Proteome of Parabacteroides merdae in anaerobic mGAM culture with DMSO vehicle (rows 1–394 of 2364)

Parabacteroides merdae is a common Gram-negative commensal of the human gut in the order Bacteroidales. Cultures were grown anaerobically in mGAM medium to exponential phase, then incubated for four hours with 0.2% DMSO. These cells serve as the solvent control for an experiment testing isosteviol and duloxetine.

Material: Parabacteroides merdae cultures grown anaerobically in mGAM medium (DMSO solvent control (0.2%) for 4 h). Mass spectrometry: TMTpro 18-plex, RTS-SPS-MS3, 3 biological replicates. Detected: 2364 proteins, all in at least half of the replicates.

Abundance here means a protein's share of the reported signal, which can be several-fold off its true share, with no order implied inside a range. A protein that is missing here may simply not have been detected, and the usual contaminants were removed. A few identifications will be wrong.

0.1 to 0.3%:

| gene | name |
| --- | --- |
| accC | Biotin carboxylase |
| acpP | Acyl carrier protein |
| adk | Adenylate kinase |
| ahcY | Adenosylhomocysteinase |
| bioA | Adenosylmethionine-8-amino-7-oxononanoate aminotransferase |
| carB | carbamoyl-phosphate synthase (glutamine-hydrolyzing) |
| clpB | Chaperone protein ClpB |
| cobM | Precorrin-4 C(11)-methyltransferase |
| csd1 | CRISPR-associated protein, Csd1 family |
| cysK | Cysteine synthase |
| dnaK | Chaperone protein DnaK |
| eno | Enolase |
| ettA | Energy-dependent translational throttle protein EttA |
| fabG | 3-oxoacyl-[acyl-carrier-protein] reductase |
| fabZ | Multifunctional fusion protein |
| ffh | Signal recognition particle protein |
| fhs | Formate--tetrahydrofolate ligase |
| floA | Flotillin-like protein FloA |
| frr | Ribosome-recycling factor |
| fusA | Elongation factor G |
| galE | UDP-glucose 4-epimerase |
| galK | Galactokinase |
| gap | Glyceraldehyde-3-phosphate dehydrogenase |
| gcvP | glycine dehydrogenase (aminomethyl-transferring) |
| gcvT | Aminomethyltransferase |
| gdh | Glutamate dehydrogenase |
| gdhA | Glutamate dehydrogenase |
| glgP | Alpha-glucan phosphorylase |
| glmM | Phosphoglucosamine mutase |
| gpmI | 2,3-bisphosphoglycerate-independent phosphoglycerate mutase |
| groL | Chaperonin GroEL |
| groS | Co-chaperonin GroES |
| guaA | GMP synthase [glutamine-hydrolyzing] |
| hutH | Histidine ammonia-lyase |
| ilvE | branched-chain-amino-acid transaminase |
| ispG | 4-hydroxy-3-methylbut-2-en-1-yl diphosphate synthase (flavodoxin) |
| kbl | 2-amino-3-ketobutyrate coenzyme A ligase |
| leuS | Leucine--tRNA ligase |
| lon | Lon protease |
| lpdA | Dihydrolipoyl dehydrogenase |
| mce | Methylmalonyl-CoA epimerase |
| mdh | Malate dehydrogenase |
| metG | Methionine--tRNA ligase |
| mutA | methylmalonyl-CoA mutase |
| nagB | Glucosamine-6-phosphate deaminase |
| nqrA | Na(+)-translocating NADH-quinone reductase subunit A |
| nrdD | Anaerobic ribonucleoside-triphosphate reductase |
| nusA | Transcription termination/antitermination protein NusA |
| panC | Pantothenate synthetase |
| PARMER_00012 | Carboxyl transferase domain protein |
| PARMER_00033 | Tat pathway signal sequence domain protein |
| PARMER_00129 | F5/8 type C domain protein |
| PARMER_00133 | TonB-linked outer membrane protein, SusC/RagA family |
| PARMER_00134 | SusD family protein |
| PARMER_00135 | DUF3823 domain-containing protein |
| PARMER_00154 | Transglutaminase-like protein |
| PARMER_00271 | Glycosyl hydrolase family 20, catalytic domain protein |
| PARMER_00289 | F5/8 type C domain protein |
| PARMER_00304 | Dipeptidyl-peptidase |
| PARMER_00321 | ROK family protein |
| PARMER_00323 | Dihydrodipicolinate synthetase family |
| PARMER_00324 | N-acylglucosamine 2-epimerase |
| PARMER_00395 | PBS lyase HEAT-like repeat protein |
| PARMER_00396 | Tat pathway signal sequence domain protein |
| PARMER_00424 | DUF4136 domain-containing protein |
| PARMER_00427 | OmpA family protein |
| PARMER_00449 | Tat pathway signal sequence domain protein |
| PARMER_00509 | OmpA family protein |
| PARMER_00607 | Tetratricopeptide repeat protein |
| PARMER_00730 | 4Fe-4S binding domain protein |
| PARMER_00747 | phosphoribosylformylglycinamidine cyclo-ligase |
| PARMER_00751 | Phosphoglucomutase/phosphomannomutase, alpha/beta/alpha domain II |
| PARMER_00883 | SusD family protein |
| PARMER_00904 | Glycosyl hydrolase family 2, sugar binding domain protein |
| PARMER_00923 | Tetratricopeptide repeat protein |
| PARMER_00956 | Tetratricopeptide repeat protein |
| PARMER_00967 | Glycosyl hydrolase, family 57 |
| PARMER_01058 | Chain length determinant protein |
| PARMER_01127 | Peptidase family M49 |
| PARMER_01129 | Creatinase |
| PARMER_01134 | Aminopeptidase |
| PARMER_01283 | Peptidase, S9A/B/C family, catalytic domain protein |
| PARMER_01285 | Aminopeptidase |
| PARMER_01290 | Ferredoxin |
| PARMER_01311 | 4-alpha-glucanotransferase |
| PARMER_01328 | DUF3467 domain-containing protein |
| PARMER_01371 | ROK family protein |
| PARMER_01375 | TonB-dependent receptor |
| PARMER_01389 | Aldose 1-epimerase |
| PARMER_01395 | LAO/AO transport system ATPase |
| PARMER_01403 | TonB-dependent receptor |
| PARMER_01407 | Transporter, MotA/TolQ/ExbB proton channel family protein |
| PARMER_01409 | Transport energizing protein, ExbD/TolR family |
| PARMER_01414 | Pseudouridine synthase |
| PARMER_01433 | META domain protein |
| PARMER_01464 | TonB-linked outer membrane protein, SusC/RagA family |
| PARMER_01465 | SusD family protein |
| PARMER_01517 | DUF4468 domain-containing protein |
| PARMER_01537 | SusD family protein |
| PARMER_01573 | TonB-linked outer membrane protein, SusC/RagA family |
| PARMER_01574 | SusD family protein |
| PARMER_01575 | Tetratricopeptide repeat protein |
| PARMER_01610 | Aminotransferase |
| PARMER_01716 | Bacterial group 2 Ig-like protein |
| PARMER_01786 | Alpha-galactosidase |
| PARMER_01814 | ATPase/histidine kinase/DNA gyrase B/HSP90 domain protein |
| PARMER_01823 | Putative phage head-tail adaptor |
| PARMER_01851 | Peptidase, S9A/B/C family, catalytic domain protein |
| PARMER_01853 | Lactate/malate dehydrogenase, NAD binding domain protein |
| PARMER_01886 | YhcH/YjgK/YiaL family protein |
| PARMER_01888 | Universal stress family protein |
| PARMER_01898 | ATPase family associated with various cellular activities (AAA) |
| PARMER_01977 | Putative fructose-bisphosphate aldolase |
| PARMER_01979 | DAK1 domain protein |
| PARMER_02001 | Alkaline phosphatase family protein |
| PARMER_02160 | Tat pathway signal sequence domain protein |
| PARMER_02182 | Putative 3-deoxy-7-phosphoheptulonate synthase |
| PARMER_02198 | DUF4925 domain-containing protein |
| PARMER_02202 | F5/8 type C domain protein |
| PARMER_02207 | Transglutaminase-like protein |
| PARMER_02222 | V-type ATP synthase subunit I |
| PARMER_02224 | ATP synthase alpha/beta family, nucleotide-binding domain protein |
| PARMER_02227 | Putative ATP synthase, subunit E |
| PARMER_02235 | Putative alpha-1,2-mannosidase |
| PARMER_02272 | NAD dependent epimerase/dehydratase family protein |
| PARMER_02315 | Transketolase, thiamine diphosphate binding domain protein |
| PARMER_02319 | Aldose 1-epimerase |
| PARMER_02358 | PhoH family protein |
| PARMER_02422 | Cof-like hydrolase |
| PARMER_02493 | SusD family protein |
| PARMER_02494 | TonB-linked outer membrane protein, SusC/RagA family |
| PARMER_02500 | TonB-linked outer membrane protein, SusC/RagA family |
| PARMER_02501 | SusD-like N-terminal domain-containing protein |
| PARMER_02533 | Phosphate acetyl/butyryl transferase |
| PARMER_02537 | TonB-dependent receptor |
| PARMER_02551 | Aminotransferase, class I/II |
| PARMER_02572 | Aconitate hydratase A |
| PARMER_02574 | Citrate synthase |
| PARMER_02594 | 3-keto-disaccharide hydrolase domain-containing protein |
| PARMER_02672 | Rubrerythrin |
| PARMER_02726 | Tat pathway signal sequence domain protein |
| PARMER_02755 | PS-10 peptidase S37 |
| PARMER_02777 | Putative auto-transporter adhesin head GIN domain-containing protein |
| PARMER_02827 | F5/8 type C domain protein |
| PARMER_02844 | 2-oxoacid:acceptor oxidoreductase, alpha subunit |
| PARMER_02845 | Thiamine pyrophosphate enzyme, C-terminal TPP binding domain protein |
| PARMER_02881 | Glycosyltransferase, group 1 family protein |
| PARMER_02963 | Outer membrane efflux protein |
| PARMER_02968 | Tat pathway signal sequence domain protein |
| PARMER_02976 | TIGR00255-like family protein |
| PARMER_02985 | Sodium pump decarboxylase, gamma subunit |
| PARMER_02986 | Carboxyl transferase domain protein |
| PARMER_02997 | Tetratricopeptide repeat protein |
| PARMER_03002 | Rubredoxin |
| PARMER_03019 | 1,4-alpha-glucan branching enzyme |
| PARMER_03112 | Lipoprotein |
| PARMER_03122 | Putative alpha-1,2-mannosidase |
| PARMER_03138 | Tricorn protease homolog |
| PARMER_03143 | Tat pathway signal sequence domain protein |
| PARMER_03146 | Peptidyl-prolyl cis-trans isomerase |
| PARMER_03164 | DUF349 domain-containing protein |
| PARMER_03166 | Biotin-requiring enzyme |
| PARMER_03206 | 3-keto-disaccharide hydrolase domain-containing protein |
| PARMER_03209 | Glycosyl hydrolase family 20, catalytic domain protein |
| PARMER_03230 | Phage holin, LL-H family |
| PARMER_03234 | Putative gas vesicle protein GvpC repeat protein |
| PARMER_03243 | Glycosyl hydrolase family 20, catalytic domain protein |
| PARMER_03245 | DUF6383 domain-containing protein |
| PARMER_03336 | 3-keto-disaccharide hydrolase domain-containing protein |
| PARMER_03355 | YqeY-like protein |
| PARMER_03402 | Type IX secretion system protein PorV domain-containing protein |
| PARMER_03500 | Tat pathway signal sequence domain protein |
| PARMER_03532 | Tat pathway signal sequence domain protein |
| PARMER_03588 | PUA domain-containing protein |
| PARMER_03646 | Glutamate decarboxylase |
| PARMER_03674 | Uncharacterized protein |
| PARMER_03691 | Oxidoreductase, short chain dehydrogenase/reductase family protein |
| PARMER_03699 | DUF6383 domain-containing protein |
| PARMER_03709 | Peptidase M16 inactive domain protein |
| PARMER_03770 | DUF6383 domain-containing protein |
| PARMER_03815 | DUF6383 domain-containing protein |
| PARMER_03824 | DUF4301 domain-containing protein |
| PARMER_03861 | Putative alpha-1,2-mannosidase |
| PARMER_03867 | TonB-linked outer membrane protein, SusC/RagA family |
| PARMER_03871 | Antioxidant, AhpC/TSA family |
| PARMER_03872 | NIF system FeS cluster assembly NifU N-terminal domain-containing protein |
| PARMER_03874 | GGGtGRT protein |
| PARMER_03878 | Tetratricopeptide repeat protein |
| PARMER_03894 | DUF5606 domain-containing protein |
| PARMER_03963 | SusD family protein |
| PARMER_03965 | YtxH-like protein |
| PARMER_04028 | ABC transporter, ATP-binding protein |
| PARMER_04053 | TonB-linked outer membrane protein, SusC/RagA family |
| PARMER_04056 | SusD family protein |
| PARMER_04083 | DUF1015 domain-containing protein |
| PARMER_04091 | TonB-linked outer membrane protein, SusC/RagA family |
| PARMER_04107 | DUF4831 domain-containing protein |
| PARMER_04155 | Electron transfer flavoprotein domain protein |
| PARMER_04215 | Methylmalonyl-CoA mutase |
| PARMER_04265 | Peptidase Do |
| PARMER_04398 | CoA binding domain protein |
| PARMER_04432 | Deoxyribose-phosphate aldolase |
| pckA | Phosphoenolpyruvate carboxykinase (ATP) |
| pdxB | 4-phosphoerythronate dehydrogenase |
| pdxJ | Pyridoxine 5'-phosphate synthase |
| pepD | Xaa-His dipeptidase |
| pepT | Peptidase T |
| pfp | Pyrophosphate--fructose 6-phosphate 1-phosphotransferase |
| pgi | Glucose-6-phosphate isomerase |
| pgk | Phosphoglycerate kinase |
| pheT | Phenylalanine--tRNA ligase beta subunit |
| pnp | Polyribonucleotide nucleotidyltransferase |
| prfC | Peptide chain release factor 3 |
| proS | Proline--tRNA ligase |
| prs | ribose-phosphate diphosphokinase |
| purA | Adenylosuccinate synthetase |
| purB | Adenylosuccinate lyase |
| purC | Phosphoribosylaminoimidazole-succinocarboxamide synthase |
| purD | Phosphoribosylamine--glycine ligase |
| purH | Bifunctional purine biosynthesis protein PurH |
| pyrB | Aspartate carbamoyltransferase |
| queA | S-adenosylmethionine:tRNA ribosyltransferase-isomerase |
| recQ | DNA helicase |
| rnfC | Ion-translocating oxidoreductase complex subunit C |
| rny | Ribonuclease Y |
| rocD | ornithine aminotransferase |
| rplA | 50S ribosomal protein L1 |
| rplC | 50S ribosomal protein L3 |
| rplF | 50S ribosomal protein L6 |
| rplI | 50S ribosomal protein L9 |
| rplL | 50S ribosomal protein L7/L12 |
| rplM | 50S ribosomal protein L13 |
| rplQ | 50S ribosomal protein L17 |
| rplU | 50S ribosomal protein L21 |
| rplY | 50S ribosomal protein L25 |
| rpoA | DNA-directed RNA polymerase subunit alpha |
| rprY | Transcriptional regulatory protein RprY |
| rpsC | 30S ribosomal protein S3 |
| rpsD | 30S ribosomal protein S4 |
| rpsE | 30S ribosomal protein S5 |
| rpsF | 30S ribosomal protein S6 |
| rpsJ | 30S ribosomal protein S10 |
| rpsP | 30S ribosomal protein S16 |
| rpsQ | 30S ribosomal protein S17 |
| rpsS | 30S ribosomal protein S19 |
| rumA | 23S rRNA (Uracil-5-)-methyltransferase RumA |
| secD | Multifunctional fusion protein |
| secY | Protein translocase subunit SecY |
| serS | serine--tRNA ligase |
| speA | Biosynthetic arginine decarboxylase |
| tal | Probable transaldolase |
| tpiA | Triosephosphate isomerase |
| tpx | Thiol peroxidase |
| trxB | Thioredoxin reductase |
| tyrS | Tyrosine--tRNA ligase |

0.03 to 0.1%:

| gene name | description |
| --- | --- |
| ackA | Acetate kinase |
| alaS | Alanine--tRNA ligase |
| alr | Alanine racemase |
| argS | Arginine--tRNA ligase |
| asd | Aspartate-semialdehyde dehydrogenase |
| asnS | Asparagine--tRNA ligase |
| aspS | Aspartate--tRNA ligase |
| atpA | V-type ATP synthase alpha chain |
| atpD | ATP synthase subunit beta |
| cbiE | Precorrin-6y C5,15-methyltransferase (Decarboxylating), CbiE subunit |
| cysQ | 3'(2'),5'-bisphosphate nucleotidase CysQ |
| ddl | D-alanine--D-alanine ligase |
| deoC | deoxyribose-phosphate aldolase |
| dnaJ | Chaperone protein DnaJ |
| etfA | Electron transfer flavoprotein FAD-binding domain protein |
| fabF | 3-oxoacyl-[acyl-carrier-protein] synthase 2 |
| fba | Fructose-1,6-bisphosphate aldolase, class II |
| ftnA | Ferritin |
| glaB | Alpha-1,3-galactosidase B |
| gltX | Glutamate--tRNA ligase |
| glyA | Serine hydroxymethyltransferase |
| gmd | GDP-mannose 4,6-dehydratase |
| infC | Translation initiation factor IF-3 |
| kduI | 4-deoxy-L-threo-5-hexosulose-uronate ketol-isomerase |
| metK | S-adenosylmethionine synthase |
| mrp | Iron-sulfur cluster carrier protein |
| murD | UDP-N-acetylmuramoylalanine--D-glutamate ligase |
| nadC | nicotinate-nucleotide diphosphorylase (carboxylating) |
| nifJ | Pyruvate synthase |
| nusG | Transcription termination/antitermination protein NusG |
| PARMER_00027 | NHL repeat protein |
| PARMER_00037 | Heparinase II/III-like protein |
| PARMER_00063 | Putative mannose-1-phosphate guanylyltransferase/mannose-6-phosphate isomerase |
| PARMER_00067 | Enoyl-[acyl-carrier-protein] reductase |
| PARMER_00126 | SusD family protein |
| PARMER_00150 | Putative gliding motility-associated lipoprotein GldK |
| PARMER_00227 | DUF4292 domain-containing protein |
| PARMER_00369 | Polysaccharide lyase family 8, super-sandwich domain protein |
| PARMER_00386 | GDSL-like protein |
| PARMER_00397 | AP endonuclease, family 2 |
| PARMER_00463 | Pyruvate flavodoxin/ferredoxin oxidoreductase, thiamine diP-binding domain protein |
| PARMER_00466 | 2-oxoacid:ferredoxin/flavodoxin oxidoreductase, gamma subunit |
| PARMER_00477 | Putative alpha-1,2-mannosidase |
| PARMER_00595 | SusD family protein |
| PARMER_00631 | AMP-binding enzyme |
| PARMER_00754 | Right handed beta helix domain-containing protein |
| PARMER_00850 | S1 RNA binding domain protein |
| PARMER_00857 | Putative shikimate dehydrogenase |
| PARMER_00896 | Hsp20/alpha crystallin family protein |
| PARMER_00925 | Type I phosphodiesterase / nucleotide pyrophosphatase |
| PARMER_00928 | beta-galactosidase |
| PARMER_00931 | Tetratricopeptide repeat protein |
| PARMER_00934 | PPIC-type PPIASE domain protein |
| PARMER_00938 | DUF4837 domain-containing protein |
| PARMER_01057 | Aminotransferase |
| PARMER_01312 | Vitamin B12-dependent ribonucleotide reductase |
| PARMER_01353 | Alpha amylase, catalytic domain protein |
| PARMER_01374 | Tetratricopeptide repeat protein |
| PARMER_01442 | Outer membrane protein |
| PARMER_01443 | Outer membrane protein |
| PARMER_01448 | BNR/Asp-box repeat protein |
| PARMER_01503 | Peptidase, S41 family |
| PARMER_01532 | Meso-diaminopimelate D-dehydrogenase |
| PARMER_01535 | F5/8 type C domain protein |
| PARMER_01701 | PASTA domain protein |
| PARMER_01762 | ATPase family associated with various cellular activities (AAA) |
| PARMER_01783 | Stress responsive A/B barrel domain protein |
| PARMER_01863 | Alcohol dehydrogenase, iron-dependent |
| PARMER_01881 | Efflux transporter, RND family, MFP subunit |
| PARMER_01892 | BatD protein |
| PARMER_01939 | Cna protein B-type domain protein |
| PARMER_01982 | Glycosyl hydrolase family 98 putative carbohydrate-binding module domain-containing protein |
| PARMER_02223 | V-type ATPase, D subunit |
| PARMER_02353 | Peptidase family M3 |
| PARMER_02364 | Dipeptidase |
| PARMER_02463 | PDZ/DHR/GLGF domain protein |
| PARMER_02502 | SusD/RagB family nutrient-binding outer membrane lipoprotein |
| PARMER_02660 | Arylsulfatase |
| PARMER_02685 | Two component regulator propeller |
| PARMER_02729 | Peptidase M16 inactive domain protein |
| PARMER_02758 | Uncharacterized protein |
| PARMER_02816 | TonB-dependent receptor |
| PARMER_02902 | Homoserine dehydrogenase |
| PARMER_02913 | Nucleotidyl transferase domain-containing protein |
| PARMER_02946 | Dipeptidyl-peptidase |
| PARMER_03000 | Peptidase, S9A/B/C family, catalytic domain protein |
| PARMER_03079 | TonB-linked outer membrane protein, SusC/RagA family |
| PARMER_03129 | Tricorn protease homolog |
| PARMER_03272 | DUF6383 domain-containing protein |
| PARMER_03276 | Glycosyl hydrolase family 3 C-terminal domain protein |
| PARMER_03299 | Putative ribosomal protein S1 |
| PARMER_03300 | Uncharacterized protein |
| PARMER_03312 | RelA/SpoT family protein |
| PARMER_03315 | ParB-like protein |
| PARMER_03319 | DUF6383 domain-containing protein |
| PARMER_03333 | Gram-positive signal peptide protein, YSIRK family |
| PARMER_03352 | DUF6383 domain-containing protein |
| PARMER_03412 | DUF6383 domain-containing protein |
| PARMER_03491 | Lipoprotein |
| PARMER_03528 | TonB-dependent receptor |
| PARMER_03724 | PPIC-type PPIASE domain protein |
| PARMER_03726 | PPIC-type PPIASE domain protein |
| PARMER_03775 | P-type Ca(2+) transporter |
| PARMER_03796 | Peptidyl-prolyl cis-trans isomerase |
| PARMER_03902 | Putative 8-amino-7-oxononanoate synthase |
| PARMER_03950 | Dihydroorotate dehydrogenase 2 |
| PARMER_04040 | DUF3843 family protein |
| PARMER_04045 | Putative glucosamine-6-phosphate deaminase |
| PARMER_04052 | SusD family protein |
| PARMER_04055 | TonB-linked outer membrane protein, SusC/RagA family |
| PARMER_04058 | beta-galactosidase |
| PARMER_04072 | DUF3078 domain-containing protein |
| PARMER_04093 | SusD family protein |
| PARMER_04344 | Tat pathway signal sequence domain protein |
| pheS | Phenylalanine--tRNA ligase alpha subunit |
| pruA | L-glutamate gamma-semialdehyde dehydrogenase |
| pyk | Pyruvate kinase |
| pyrF | Orotidine 5'-phosphate decarboxylase |
| pyrI | Aspartate carbamoyltransferase regulatory chain |
| recA | Protein RecA |
| ribB | Riboflavin biosynthesis protein RibBA |
| rnfG | Ion-translocating oxidoreductase complex subunit G |
| rplD | 50S ribosomal protein L4 |
| rplE | 50S ribosomal protein L5 |
| rplK | 50S ribosomal protein L11 |
| rplN | 50S ribosomal protein L14 |
| rplX | 50S ribosomal protein L24 |
| rpmI | 50S ribosomal protein L35 |
| rpoC | DNA-directed RNA polymerase subunit beta' |
| rpsH | 30S ribosomal protein S8 |
| rpsU | 30S ribosomal protein S21 |
| serC | Phosphoserine aminotransferase |
| sodB | Superoxide dismutase |
| topA | DNA topoisomerase 1 |
| tuf | Elongation factor Tu |
| typA | 50S ribosomal subunit assembly factor BipA |
| xylA | Xylose isomerase |
| ychF | Ribosome-binding ATPase YchF |
| yfiO | Outer membrane assembly lipoprotein YfiO |

Ribosomal proteins and glycolytic enzymes (glucose-6-phosphate isomerase, triosephosphate isomerase, phosphoglycerate kinase) sit near the top. Methylmalonyl-CoA epimerase and mutase, part of the succinate–propionate pathway typical of Bacteroidales, are also high, as are SusC/SusD-family outer-membrane proteins that take up polysaccharides. Values are each protein's share of the total measured protein signal, not absolute amounts. Acquisition capped the number of peptides read per protein, which compresses differences between the most abundant proteins.